## Dmel\CG12567, LD01937p, Drosophila melanogaster

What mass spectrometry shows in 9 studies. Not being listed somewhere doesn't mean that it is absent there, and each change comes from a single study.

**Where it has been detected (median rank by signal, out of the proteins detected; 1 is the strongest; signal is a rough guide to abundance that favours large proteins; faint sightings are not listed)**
- S2R+ cells [no. 890 of 4200 (1 study)]
- head [no. 2900 of 5300 (3 studies, 2700 to 2900)]
- larva [no. 3100 of 5100 (2 studies, 2800 to 3400)]
- testis [no. 3300 of 5700 (1 study)]
- prepupa [no. 3800 of 6900 (1 study)]

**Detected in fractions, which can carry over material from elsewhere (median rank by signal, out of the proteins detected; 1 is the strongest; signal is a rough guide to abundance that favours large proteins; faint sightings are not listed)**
- L2-4 cells, cytoplasm [no. 800 of 3300 (1 study)]

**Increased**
- POLγ exonuclease-deficient mtDNA mutator vs tamas wild-type control — fat body of third instar Drosophila melanogaster larvae — 1.6x (n=4)
- P. entomophila infection (6 h) vs uninfected — dissected guts of adult male Drosophila melanogaster — 1.6x (n=5)
- P. entomophila infection (16 h) vs uninfected — dissected guts of adult male Drosophila melanogaster — 1.5x (n=5)
- P. entomophila infection (16 h) vs uninfected — dissected guts of adult female Drosophila melanogaster — 2x (n=5)